**Compounds identified in foregut and midgut samples of wild-caught Kyphosus cinerascens**

Kyphosid sea chubs are herbivorous reef fishes that eat seaweed and rely on gut microbes to break it down. These foregut and midgut samples came from K. cinerascens caught in the wild and eating their natural diet. They were collected for comparison with fish raised on controlled seaweed diets. Compounds were named by matching fragment spectra against reference libraries.

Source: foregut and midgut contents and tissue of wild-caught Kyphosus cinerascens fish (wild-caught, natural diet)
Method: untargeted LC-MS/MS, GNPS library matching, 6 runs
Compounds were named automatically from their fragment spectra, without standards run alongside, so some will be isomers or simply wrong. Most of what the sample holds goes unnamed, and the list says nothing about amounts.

| compound | runs found in |
| --- | --- |
| Tryptophan | 5/6 |
| Tyrosine | 5/6 |
| Glu-Tyr | 3/6 |
| Phenylalanine | 3/6 |
| Taurolithocholic acid | 3/6 |
| Asp-Phe | 2/6 |
| Cholic acid | 2/6 |
| N6-Succinyladenosine | 2/6 |

Most identifications are aromatic amino acids and short dipeptides such as Glu-Tyr and Asp-Phe, as expected from protein digestion. Taurolithocholic acid is a taurine-conjugated secondary bile acid, which points to gut microbial activity.